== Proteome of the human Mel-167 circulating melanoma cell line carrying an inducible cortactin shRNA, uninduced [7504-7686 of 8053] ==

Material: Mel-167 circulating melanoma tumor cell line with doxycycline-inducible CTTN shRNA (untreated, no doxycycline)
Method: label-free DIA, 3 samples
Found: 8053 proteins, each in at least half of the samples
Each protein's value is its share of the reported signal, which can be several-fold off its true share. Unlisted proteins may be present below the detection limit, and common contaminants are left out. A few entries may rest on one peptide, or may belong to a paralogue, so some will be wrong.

INO80D [Q53TQ3]; 3.9 ppm
IQCB1 [Q15051]; 3.9 ppm
SLC23A2 [Q9UGH3]; 3.9 ppm
CYB5R4 [Q7L1T6]; 3.9 ppm
MAGI3 [Q5TCQ9]; 3.9 ppm
ZNF777 [Q9ULD5]; 3.9 ppm
DNAJC5 [Q9H3Z4]; 3.9 ppm
GUCD1 [Q96NT3]; 3.9 ppm
OCC1 [Q8TAD7]; 3.9 ppm
H2AC21 [Q8IUE6]; 3.8 ppm
EBF4/EBF3/EBF2/… [Q9BQW3]; 3.8 ppm
RTEL1 [Q9NZ71]; 3.8 ppm
MEIS2 [O14770]; 3.8 ppm
LIFR [P42702]; 3.8 ppm
PABPC5 [Q96DU9]; 3.8 ppm
GZF1 [Q9H116]; 3.8 ppm
CHSY3 [Q70JA7]; 3.8 ppm
RNF19A [Q9NV58]; 3.8 ppm
SLC25A28 [Q96A46]; 3.8 ppm
KSR1 [Q8IVT5]; 3.8 ppm
PEX26 [Q7Z412]; 3.8 ppm
PIGH [Q14442]; 3.8 ppm
ZNF445 [P59923]; 3.8 ppm
PURA [Q00577]; 3.8 ppm
PSMB9 [P28065]; 3.8 ppm
KCTD21 [Q4G0X4]; 3.8 ppm
PPP2R3B [Q9Y5P8]; 3.8 ppm
SKAP2 [O75563]; 3.8 ppm
ADGRA3 [Q8IWK6]; 3.8 ppm
SESN3 [P58005]; 3.8 ppm
RNF216 [Q9NWF9]; 3.8 ppm
MLX [Q9UH92]; 3.8 ppm
ORAI1 [Q96D31]; 3.8 ppm
BIRC7 [Q96CA5]; 3.8 ppm
KLF16 [Q9BXK1]; 3.8 ppm
PLAAT3 [P53816]; 3.7 ppm
GTF2H2C [Q6P1K8]; 3.7 ppm
SCML2 [Q9UQR0]; 3.7 ppm
ESCO2 [Q56NI9]; 3.7 ppm
GATC [O43716]; 3.7 ppm
BMP8B/BMP8A [P34820]; 3.7 ppm
ARR3 [P36575]; 3.7 ppm
SLC44A2 [Q8IWA5]; 3.7 ppm
FRAT1 [Q92837]; 3.7 ppm
MOG [Q16653]; 3.7 ppm
ZMIZ2 [Q8NF64]; 3.7 ppm
ZKSCAN4 [Q969J2]; 3.7 ppm
IFNAR1 [P17181]; 3.7 ppm
PEX10 [O60683]; 3.7 ppm
UBXN8 [O00124]; 3.7 ppm
ZNF428 [Q96B54]; 3.7 ppm
DNAJC14 [Q6Y2X3]; 3.7 ppm
ZBTB24 [O43167]; 3.7 ppm
ELAC1 [Q9H777]; 3.7 ppm
CTSH [P09668]; 3.7 ppm
IFT80 [Q9P2H3]; 3.7 ppm
KCTD20 [Q7Z5Y7]; 3.7 ppm
TOMM5 [Q8N4H5]; 3.7 ppm
CHFR [Q96EP1]; 3.7 ppm
FASTK [Q14296]; 3.7 ppm
LDHD [Q86WU2]; 3.7 ppm
TRAPPC6B [Q86SZ2]; 3.7 ppm
ZNF518B [Q9C0D4]; 3.6 ppm
PER1 [O15534]; 3.6 ppm
KLHL15 [Q96M94]; 3.6 ppm
RPUSD1 [Q9UJJ7]; 3.6 ppm
NME4 [O00746]; 3.6 ppm
KIF18B [Q86Y91]; 3.6 ppm
MAPK12 [P53778]; 3.6 ppm
NAIF1 [Q69YI7]; 3.6 ppm
PLEKHA1 [Q9HB21]; 3.6 ppm
PCNX2 [A6NKB5]; 3.6 ppm
IDUA [P35475]; 3.6 ppm
TMED1 [Q13445]; 3.6 ppm
EVL [Q9UI08]; 3.6 ppm
THNSL2 [Q86YJ6]; 3.6 ppm
MACROD2 [A1Z1Q3]; 3.6 ppm
CDCA3 [Q99618]; 3.6 ppm
PACS2 [Q86VP3]; 3.6 ppm
C6orf136 [Q5SQH8]; 3.6 ppm
PIGP [P57054]; 3.6 ppm
MGAT2 [Q10469]; 3.6 ppm
RAVER2 [Q9HCJ3]; 3.6 ppm
CCDC32 [Q9BV29]; 3.6 ppm
MRPS33 [Q9Y291]; 3.6 ppm
STIL [Q15468]; 3.5 ppm
BTF3L4 [Q96K17]; 3.5 ppm
HIF1A [Q16665]; 3.5 ppm
ZNF764 [Q96H86]; 3.5 ppm
CHCHD4 [Q8N4Q1]; 3.5 ppm
ZNF580 [Q9UK33]; 3.5 ppm
UBOX5 [O94941]; 3.5 ppm
EPC2 [Q52LR7]; 3.5 ppm
TMOD1 [P28289]; 3.5 ppm
FCHSD1 [Q86WN1]; 3.5 ppm
PLAUR [Q03405]; 3.5 ppm
MOB3A [Q96BX8]; 3.5 ppm
FAM168A [Q92567]; 3.5 ppm
GTF3A [Q92664]; 3.5 ppm
ARAP2 [Q8WZ64]; 3.5 ppm
SUFU [Q9UMX1]; 3.5 ppm
MYC [P01106]; 3.5 ppm
CCNYL1 [Q8N7R7]; 3.5 ppm
SLCO3A1 [Q9UIG8]; 3.5 ppm
LYPD1 [Q8N2G4]; 3.5 ppm
KRCC1 [Q9NPI7]; 3.5 ppm
MMP17 [Q9ULZ9]; 3.5 ppm
SLC25A32 [Q9H2D1]; 3.5 ppm
HROB [Q8N3J3]; 3.5 ppm
CKMT1A [P12532]; 3.4 ppm
RNF146 [Q9NTX7]; 3.4 ppm
HOXA3 [O43365]; 3.4 ppm
BLTP1 [Q2LD37]; 3.4 ppm
HMGN1 [P05114]; 3.4 ppm
COMMD1 [Q8N668]; 3.4 ppm
EIF4EBP1 [Q13541]; 3.4 ppm
JRKL [Q9Y4A0]; 3.4 ppm
TNFRSF21 [O75509]; 3.4 ppm
TEC [P42680]; 3.4 ppm
DEPDC5 [O75140]; 3.4 ppm
GIPC3 [Q8TF64]; 3.4 ppm
HEMK1 [Q9Y5R4]; 3.4 ppm
MBD6 [Q96DN6]; 3.4 ppm
PWWP2A [Q96N64]; 3.4 ppm
NR0B1 [P51843]; 3.4 ppm
ARHGAP11A [Q6P4F7]; 3.4 ppm
METAP1D [Q6UB28]; 3.3 ppm
CEP76 [Q8TAP6]; 3.3 ppm
KDELR1/KDELR2 [P24390]; 3.3 ppm
PPP2R1B [P30154]; 3.3 ppm
NUCKS1 [Q9H1E3]; 3.3 ppm
C12orf60 [Q5U649]; 3.3 ppm
MRPL55 [Q7Z7F7]; 3.3 ppm
FOSB [P53539]; 3.3 ppm
DGAT1 [O75907]; 3.3 ppm
RMND5B [Q96G75]; 3.3 ppm
TBXAS1 [P24557]; 3.3 ppm
ALKBH8 [Q96BT7]; 3.3 ppm
CAMKMT [Q7Z624]; 3.3 ppm
RWDD3 [Q9Y3V2]; 3.3 ppm
GMEB1 [Q9Y692]; 3.3 ppm
TAF11 [Q15544]; 3.3 ppm
PLEKHA8 [Q96JA3]; 3.3 ppm
ICA1 [Q05084]; 3.3 ppm
FAM178B [Q8IXR5]; 3.3 ppm
PRIMPOL [Q96LW4]; 3.3 ppm
NECTIN2 [Q92692]; 3.3 ppm
GET1 [O00258]; 3.3 ppm
SLC47A1 [Q96FL8]; 3.3 ppm
BCAR3 [O75815]; 3.3 ppm
MRPL52 [Q86TS9]; 3.3 ppm
ZNF444 [Q8N0Y2]; 3.3 ppm
GPANK1 [O95872]; 3.3 ppm
ZNF395 [Q9H8N7]; 3.2 ppm
YAE1 [Q9NRH1]; 3.2 ppm
SGSM3 [Q96HU1]; 3.2 ppm
ZDBF2 [Q9HCK1]; 3.2 ppm
IPP [Q9Y573]; 3.2 ppm
MTERF2 [Q49AM1]; 3.2 ppm
JADE1 [Q6IE81]; 3.2 ppm
MED11 [Q9P086]; 3.2 ppm
RPL22L1 [Q6P5R6]; 3.2 ppm
SPIN3/SPIN1 [Q5JUX0]; 3.2 ppm
GLI3 [P10071]; 3.2 ppm
CD81 [P60033]; 3.2 ppm
C5orf24 [Q7Z6I8]; 3.2 ppm
MED22 [Q15528]; 3.2 ppm
ZNF875 [P10072]; 3.2 ppm
AFF3 [P51826]; 3.2 ppm
DIS3L [Q8TF46]; 3.2 ppm
NPHP4 [O75161]; 3.2 ppm
RNF138 [Q8WVD3]; 3.2 ppm
CERS5 [Q8N5B7]; 3.2 ppm
MRAS [O14807]; 3.2 ppm
CRPPA [A4D126]; 3.2 ppm
CARD6 [Q9BX69]; 3.2 ppm
MICA [Q29983]; 3.2 ppm
MBD4 [O95243]; 3.2 ppm
FBLN1 [P23142]; 3.2 ppm
BMAL1 [O00327]; 3.2 ppm
CDC6 [Q99741]; 3.1 ppm
ATP13A5 [Q4VNC0]; 3.1 ppm
AGPAT4 [Q9NRZ5]; 3.1 ppm